# Vaccinia virus OPG204 (Soluble interferon alpha/beta receptor OPG204)

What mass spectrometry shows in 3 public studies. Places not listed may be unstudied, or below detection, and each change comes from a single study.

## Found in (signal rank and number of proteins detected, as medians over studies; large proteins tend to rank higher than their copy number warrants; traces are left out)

HFFF-TERT fibroblasts (Homo sapiens with Vaccinia virus) | no. 610 of 7200 (1 study)

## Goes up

vaccinia virus 4 h vs 18 h mock [human HFFF-TERT fibroblasts]: 4.5-fold (n=3)
vaccinia virus 6 h vs 18 h mock [human HFFF-TERT fibroblasts]: 8.6-fold (n=3)
vaccinia virus 8 h vs 18 h mock [human HFFF-TERT fibroblasts]: 11-fold (n=3)
vaccinia virus 12 h vs 18 h mock [human HFFF-TERT fibroblasts]: 10-fold (n=3); this study has 3 more such comparisons
vaccinia virus infection (18 h) vs mock [human HFFF-TERT fibroblasts, cell-surface glycoprotein enrichment]: 7-fold (n=2)
vvDD-IL15 vaccinia virus infection vs mock [human PANC-1 pancreatic carcinoma cells]: 5-fold (n=4)
vvDD-IL2 vaccinia virus infection vs mock [human PANC-1 pancreatic carcinoma cells]: 6.6-fold (n=4)